Proteins bound to wild-type versus MAR-deleted immunoglobulin Emu enhancer DNA in mouse 38B9 pre-B cell nuclear extracts

The intronic Emu enhancer of the mouse immunoglobulin heavy-chain locus controls rearrangement and expression of the Ig mu allele. Its core is flanked by matrix attachment regions (MARs), AT-rich sequences that anchor chromatin to the nuclear matrix. Biotinylated DNA baits of either the wild-type enhancer or a version whose 5' and 3' MARs were replaced with neighbouring mu-locus DNA were immobilized on streptavidin beads and incubated with nuclear extracts from the mouse pre-B cell line 38B9. SILAC labelling with a label swap was used to compare the proteins retained by the two baits.

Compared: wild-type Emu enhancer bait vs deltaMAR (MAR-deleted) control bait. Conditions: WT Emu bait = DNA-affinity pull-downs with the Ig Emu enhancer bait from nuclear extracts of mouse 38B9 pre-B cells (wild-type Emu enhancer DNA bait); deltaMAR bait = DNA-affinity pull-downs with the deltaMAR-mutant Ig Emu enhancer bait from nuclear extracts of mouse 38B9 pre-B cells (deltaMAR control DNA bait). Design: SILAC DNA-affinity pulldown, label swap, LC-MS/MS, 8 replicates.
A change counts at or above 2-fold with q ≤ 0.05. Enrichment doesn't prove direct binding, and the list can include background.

Of 1924 proteins tested, 2 were enriched.

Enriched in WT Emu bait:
  Alyref, THO complex subunit 4: 12×, 8/8 agree
  Satb1, DNA-binding protein SATB1: 11×, 8/8 agree

SATB1, a well-known MAR-binding protein that organizes chromatin loops in lymphocytes, is strongly enriched on the wild-type bait, which fits the loss of its binding sites in the mutant. A second enriched protein, ALYREF (THO complex subunit 4), is mainly known as an mRNA export adaptor, so its preference for the MAR-containing bait is less easily explained. The two baits differ in sequence only where the MARs were swapped for flanking locus DNA, so proteins binding the rest of the enhancer are expected to be shared.